**NP_001308483.1 – dipeptidyl peptidase 1 precursor in Gallus gallus**

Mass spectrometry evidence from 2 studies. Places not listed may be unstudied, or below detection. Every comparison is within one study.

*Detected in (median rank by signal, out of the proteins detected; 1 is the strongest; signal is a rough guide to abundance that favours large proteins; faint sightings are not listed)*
* DF-1 cells (Gallus gallus with Infectious bursal disease virus); rank 480 of 2900 (1 study)
* DF-1 cells; rank 540 of 2800 (1 study)
* egg tooth; rank 790 of 1400 (1 study)